PX domain-containing protein (TCDM_05902), Trypanosoma cruzi [V5BMA1]

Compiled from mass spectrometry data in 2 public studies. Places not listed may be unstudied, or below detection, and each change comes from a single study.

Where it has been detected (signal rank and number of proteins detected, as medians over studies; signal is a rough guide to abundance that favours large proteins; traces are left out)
- cultured cells (Trypanosoma cruzi with Rattus norvegicus)	rank 1000 of 3100 (1 study)
- cultured cells	rank 1200 of 3400 (2 studies, 810 to 1600)

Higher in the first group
- amastigotes vs epimastigotes, in Trypanosoma cruzi Sylvio X10 amastigotes purified from infected H9-C2 cardiomyocyte cultures vs Trypanosoma cruzi Sylvio X10 epimastigotes from axenic culture: 1.9x (n=4)